## snrpd2 – Small nuclear ribonucleoprotein Sm D2, Danio rerio [Q567V5]

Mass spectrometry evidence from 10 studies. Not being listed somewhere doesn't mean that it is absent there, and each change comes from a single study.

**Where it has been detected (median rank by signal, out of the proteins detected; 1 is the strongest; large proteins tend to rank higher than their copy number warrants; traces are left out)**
* endothelial cells  no. 320 of 2000 (1 study)
* larva  no. 690 of 3700 (2 studies, 360 to 1000)
* embryo  no. 780 of 3800 (1 study)
* liver  no. 910 of 5200 (1 study)
* atrium  no. 1400 of 5300 (1 study)
* ventricle  no. 1500 of 5000 (1 study)
* PAC2 cells  no. 1900 of 6400 (1 study)
* larval trunk  no. 2100 of 5700 (1 study)
* eye  no. 1600 of 2700 (1 study)
* sperm  no. 2300 of 4700 (1 study)